**Mapk8ip2 C-Jun-amino-terminal kinase-interacting protein 2 in Mus musculus [Q9ERE9]**

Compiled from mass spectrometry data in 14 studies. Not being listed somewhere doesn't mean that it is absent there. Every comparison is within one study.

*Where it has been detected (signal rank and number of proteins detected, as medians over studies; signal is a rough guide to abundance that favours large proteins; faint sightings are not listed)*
MIN6 cells  #420 of 8300 (1 study)
brain  #3900 of 8600 (2 studies, 3000 to 4900)
cerebral cortex  #3400 of 6300 (1 study)
striatum  #3900 of 6500 (3 studies, 3600 to 5000)
primary neurons  #4900 of 9200 (1 study)
hippocampus  #4300 of 6700 (3 studies, 4200 to 4500)
thalamus  #5000 of 8800 (1 study)
cortical neurons  #5300 of 8600 (1 study)

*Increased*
4 weeks vs 1 week of age [brain of C57BL/6J mice]: 1.8× (n=9)
4 weeks vs 1 week of age [kidney of C57BL/6J mice]: 2.6× (n=10)

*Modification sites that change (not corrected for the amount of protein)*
S249 phosphorylation (Q9ERE9): pilocarpine-induced status epilepticus vs mock treatment, both 4 h after, diazepam given to both [hippocampus of adult male C57BL/6N mice]: 1.9× lower (n=4)
S380 phosphorylation (Q9ERE9): TrkC D240A;D242A knock-in vs wild type [hippocampus of 4-week-old mice]: 1.3× higher (n=4)